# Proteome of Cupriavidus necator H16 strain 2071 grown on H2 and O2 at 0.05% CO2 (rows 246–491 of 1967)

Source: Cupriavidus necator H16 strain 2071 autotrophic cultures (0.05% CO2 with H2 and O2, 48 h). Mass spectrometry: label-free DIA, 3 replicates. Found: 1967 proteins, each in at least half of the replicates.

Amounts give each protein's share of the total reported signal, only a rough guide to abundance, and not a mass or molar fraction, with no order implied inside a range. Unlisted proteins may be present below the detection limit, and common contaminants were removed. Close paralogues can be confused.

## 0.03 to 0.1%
Aconitate hydratase (acnM); Acyl carrier protein (acpP); Efflux pump membrane transporter (acrB7b); S-(hydroxymethyl)glutathione dehydrogenase (adhC); Omega-amino acid-pyruvate aminotransferase (aptA); Acetylglutamate kinase (argB); N-acetyl-gamma-glutamyl-phosphate reductase (argC1); Argininosuccinate lyase (argH); Arginine--tRNA ligase (argS); 3-phosphoshikimate 1-carboxyvinyltransferase (aroA); Aspartate-semialdehyde dehydrogenase (asd); ATP synthase epsilon chain (atpC); ATP synthase subunit b (atpF); Outer membrane protein assembly factor BamB (bamB); Carbamoyl-phosphate synthase small chain (carA); Phosphoglycolate phosphatase, chromosomal (cbbZC).
Protein CbxX, plasmid (cbxXP); ATP-dependent Clp protease ATP-binding subunit ClpX (clpX); Phosphopantetheine adenylyltransferase (coaD); Copper resistance protein C (copC); Aerobic-type carbon monoxide dehydrogenase homolog, large subunit (coxL1); Aerobic-type carbon monoxide dehydrogenase homolog, large subunit (coxL2); Flp pilus assembly protein secretin CpaC (cpaC3); Flp pilus assembly ATPase (cpaE2); Flp pilus assembly ATPase CpaF (cpaF3); Cyanophycin synthetase (cphA); C-terminal processing peptidase-3, periplasmic (ctp); Sulfite reductase, beta subunit (Hemoprotein with two 4Fe-4S domains) (cysI1); Serine-type D-Ala-D-Ala carboxypeptidase (dac); D-amino acid dehydrogenase (dadA1); 4-hydroxy-tetrahydrodipicolinate synthase (dapA); Deoxyguanosinetriphosphate triphosphohydrolase-like protein (dgt).
3-oxoacyl-[acyl-carrier-protein] synthase 2 (fabF); 3-oxoacyl-[acyl-carrier-protein] reductase (fabG); Beta-ketoacyl-[acyl-carrier-protein] synthase III (fabH); Long-chain-fatty-acid-CoA ligase (fadD3); Fumarylacetoacetase (fahA); Formate dehydrogenase alpha subunit (Fe4S4 domain) (fdhA1); Bifunctional protein FolD (folD); Ribosome-recycling factor (frr); Cell division protein FtsZ (ftsZ); UDP-glucose 4-epimerase (galE); UTP--glucose-1-phosphate uridylyltransferase (galU); Glutamyl-tRNA(Gln) amidotransferase subunit A (gatA); Aspartyl/glutamyl-tRNA(Asn/Gln) amidotransferase subunit B (gatB); Phosphoglucosamine mutase (glmM); Glutamate synthase (gltD); Glutamate--tRNA ligase (gltX).
2,3-bisphosphoglycerate-dependent phosphoglycerate mutase (gpmA); Gamma-glutamate-cysteine ligase (gshA); Beta protein (H16_A0011); DUF883 domain-containing protein (H16_A0157); Thiol:disulfide interchange protein (H16_A0161); Carboxyltransferase (H16_A0177); Enoyl-CoA hydratase/carnithine racemase (H16_A0179); Putative GTPase (G3E family) (H16_A0195); Probable extra-cytoplasmic solute receptor (H16_A0198); Predicted Zn-dependent peptidase, M16B subfamily (H16_A0364); Predicted Zn-dependent peptidase (H16_A0365); O-linked N-acetylglucosamine transferase OGT (H16_A0376); Hypothetical membrane spanning protein (H16_A0446); ABC-type transporter, permease component: PAAT family (H16_A0473); ABC-type transporter, ATPase component: PAAT family (H16_A0475); SnoaL-like domain-containing protein (H16_A0558).
Probable extra-cytoplasmic solute receptor (H16_A0592); Short-chain alcohol dehydrogenase/3-hydroxyacyl-CoA dehydrogenase (H16_A0602); Hemolysin-coregulated protein (H16_A0654); LemA like protein (H16_A0733); NAD-dependent aldehyde dehydrogenase (H16_A0745); Nitrogen regulatory protein PII (H16_A0750); Thioredoxin reductase (H16_A0753); ABC-type transporter, periplasmic component: FeTfamily (H16_A0759); Dehydrogenase with different specificities (Related to short-chain alcohol dehydrogenases) (H16_A0931); Zinc-binding dehydrogenase (H16_A0933); Stress-induced protein (H16_A0952); Predicted aminoglycoside phosphotransferase (H16_A1099); MoxR-like ATPase (H16_A1118); Universal stress protein, UspA family (H16_A1211); PPK2 domain-containing protein (H16_A1212); Succinyl-CoA:3-ketoacid-coenzyme A transferase subunit B (H16_A1332).
Response regulator, NarL-family (H16_A1372); ABC-type transporter, periplasmic component (H16_A1399); Response regulator, OmpR-family (H16_A1463); Peptidyl-prolyl cis-trans isomerase (H16_A1514); 3-hydroxyacyl-CoA dehydrogenase (H16_A1526); Hypothetical outer membrane protein (H16_A2046); Aminotransferase, class I and II (H16_A2065); ABC-type transporter, periplasmic component: MUTfamily (H16_A2125); Universal stress protein, UspA family (H16_A2220); Thioredoxin peroxidase (H16_A2269); Predicted ATPase related to phosphate starvation-inducible protein PhoH (H16_A2270); Predicted 3'-5' exonuclease related to the exonuclease domain of PolB (H16_A2372); ABC-type transporter, ATPase component: NitT family (H16_A2382); ABC-type sugar transporter, periplasmic component (H16_A2498); Periplasmic serine endoprotease DegP-like (H16_A2560); Transcriptional regulator, MocR family (H16_A2662).
Peptidyl-prolyl cis-trans isomerase (H16_A2790); Cyclopropane fatty acid synthase (H16_A2803); Uncharacterized conserved protein (H16_A2820); Glycosyltransferase (H16_A2901); Predicted periplasmic or secreted protein (H16_A2977); Acyl-CoA synthetase (H16_A2978); Response regulator (H16_A3117); AAA domain-containing protein (H16_A3231); Predicted ATPase, AAA+ superfamily (H16_A3262); Putative enoyl-CoA hydratase (H16_A3307); ABC-type transporter, periplasmic component: PAAT family (H16_A3310); Alcohol dehydrogenase (H16_A3330); LIPOPROTEIN (H16_A3341); Predicted periplasmic or secreted lipoprotein (H16_A3577); Large extracellular alpha-helicalprotein (H16_A3676); Acriflavin resistance protein A (H16_A3729).
H-NS-like DNA-binding protein (H16_B0227); Outer membrane receptor, TonB dependent (H16_B0509); Acetyl-CoA synthetase (H16_B1102); Metallo-beta-lactamase (H16_B1182); Putative peptidase, C56 family (H16_B1347); DUF1254 domain-containing protein (H16_B1582); DUF1688 family protein (H16_B1596); Acetyl/propionyl-CoA carboxylase, alpha subunit (H16_B1757); DUF4397 domain-containing protein (H16_B2051); Penicillin-binding protein activator LpoB (H16_B2202); Short-chain dehydrogenase of various substrate specificities (H16_B2351); Exoenzymes regulatory protein aepA (H16_B2473); D-beta-hydroxybutyrate dehydrogenase (hbdH1); Glutamate-1-semialdehyde 2,1-aminomutase (hemL); Protein HflK (hflC2); Putative peptidase, M20D subfamily (hipO).
Histidinol-phosphate aminotransferase (hisC); Histidinol dehydrogenase (hisD); ATP phosphoribosyltransferase (hisG); Histidine--tRNA ligase (hisS); ATP phosphoribosyltransferase regulatory subunit (hisZ); D-beta-D-heptose 7-phophosphate kinase (hldA); ADP-L-glycero-D-manno-heptose-6-epimerase (hldD); Homogentisate 1,2-dioxygenase (hmgA); Regulatory (hoxC); NAD-reducing hydrogenase HoxS subunit delta (hoxY); Zn-dependent protease with chaperone function (htpX1); Hydroxypyruvate isomerase (hyi2); Hydrogenase maturation factor HypB (hypB2); Hydrogenase maturation factor HypD (hypD); Hydrogenase maturation protein (hypX); Molecular chaperone, HSP20 family (ibpA1).
Branched-chain-amino-acid aminotransferase (ilvE); Cysteine desulfurase IscS (iscS); Isovaleryl-CoA dehydrogenase (ivd1); Catalase-peroxidase (katG); 2-isopropylmalate synthase (leuA); 3-isopropylmalate dehydratase large subunit (leuC3); Leucine--tRNA ligase (leuS); ABC-type transporter, periplasmic component: HAAT family (livK1); LPS-assembly protein LptD (lptD); Acyl-[acyl-carrier-protein]--UDP-N-acetylglucosamine O-acyltransferase (lpxA); Lysine--tRNA ligase (lysS); Phosphomannomutase (manB2); Mannose-1-phosphate guanylyltransferase (manC2); S-adenosylmethionine synthase (metK); O-Acetylhomoserine sulfhydrylase (metY1); Peptidoglycan lytic exotransglycosylase (mltA).
Methylmalonate-semialdehyde dehydrogenase (mmsA1); Cell shape-determining protein MreB (mreB); Iron-sulfur cluster carrier protein (mrp); UDP-N-acetylglucosamine 1-carboxyvinyltransferase (murA); UDP-N-acetylmuramate--L-alanine ligase (murC); UDP-N-acetylmuramoylalanine--D-glutamate ligase (murD); UDP-N-acetylmuramoyl-tripeptide--D-alanyl-D-alanine ligase (murF); DNA mismatch repair protein MutS (mutS); Nitrate reductase (quinone) (narG2); Nucleoside diphosphate kinase (ndk); Cytochrome cd1 nitrite reductase (NirS) (nirS); NADH-quinone oxidoreductase subunit C (nuoC); Transcription termination/antitermination protein NusG (nusG); GTPase Obg (obg); Porin, OmpW family (ompW2); 3-Hydroxyacyl-CoA dehydrogenase (paaH1).
Pantothenate synthetase (panC); DNA topoisomerase 4 subunit A (parC); Protein-L-isoaspartate O-methyltransferase (pcm); Peptidase D ( Xaa-Pro aminopeptidase) (pepQ); Phosphoglycerate kinase (pgk); Poly(3-hydroxyalkanoate) polymerase subunit PhaC (phaC); Phasin (phaP1); Phenylalanine--tRNA ligase alpha subunit (pheS); Fructose-bisphosphatase (PHG027); Usp domain-containing protein (PHG228); Histone-like protein (PHG287); Microcin-processing peptidase 1 (pmbA); NAD(P) transhydrogenase subunit alpha 1 (pntAa3); DNA polymerase I (polA); Inorganic pyrophosphatase (ppa); Pyrroline-5-carboxylate reductase (proC).
Citrate synthase (prpC1); Phosphoribosylaminoimidazole-succinocarboxamide synthase (purC); Amidophosphoribosyltransferase (purF); Phosphoribosylformylglycinamidine cyclo-ligase (purM); Bifunctional protein PutA (putA); Pyruvate kinase (pyk1); Pyruvate kinase (pyk2); Uridylate kinase (pyrH); Dihydroorotase (pyrX); Cytochrome b (qcrB); ADP-heptose:LPS heptosyltransferase II (rfaF2); Putative glucose-1-phosphate cytidylyltransferase (rfbF); 3,4-dihydroxy-2-butanone 4-phosphate synthase (ribBA); 23S rRNA (uracil(1939)-C(5))-methyltransferase RlmD (rlmD); Ribulose-phosphate 3-epimerase 1 (rpe1); Ribulose-phosphate 3-epimerase 2 (rpe2).
Large ribosomal subunit protein bL9 (rplI); Large ribosomal subunit protein uL13 (rplM); Large ribosomal subunit protein uL16 (rplP); Large ribosomal subunit protein bL17 (rplQ); Large ribosomal subunit protein bL21 (rplU); Large ribosomal subunit protein uL22 (rplV); Large ribosomal subunit protein bL25 (rplY); Large ribosomal subunit protein bL28 (rpmB); RNA polymerase sigma factor RpoD (rpoD1); RNA polymerase sigma-54 factor (rpoN); Small ribosomal subunit protein bS6 (rpsF); Small ribosomal subunit protein uS10 (rpsJ); Small ribosomal subunit protein uS14 (rpsN); Small ribosomal subunit protein uS15 (rpsO); Small ribosomal subunit protein bS16 (rpsP); Small ribosomal subunit protein uS17 (rpsQ).
Small ribosomal subunit protein bS18 (rpsR); Small ribosomal subunit protein uS19 (rpsS); 30S ribosomal protein S21 (rpsU); Protein-export protein SecB (secB); Protein translocase subunit SecD (secD); Chromosome partition protein Smc (smc); tRNA and rRNA cytosine-C5-methylase (sun1); Chaperone SurA (surA); Phosphomethylpyrimidine synthase (thiC); Homoserine dehydrogenase (thrA); Threonine--tRNA ligase (thrS); Tol-Pal system protein TolB (tolB); Thiol peroxidase (tpx); Tryptophan synthase beta chain (trpB); Anthranilate phosphoribosyltransferase (trpD2); Tryptophan--tRNA ligase (trpS).
ABC-type transporter, auxilary periplasmic component involved in toluene tolerance (ttg2D); Tyrosine aminotransferase (tyrB2); Uracil phosphoribosyltransferase (upp); Sec translocon accessory complex subunit YajC (yajC); Ribosome-binding ATPase YchF (ychF); Membrane protein insertase YidC (yidC).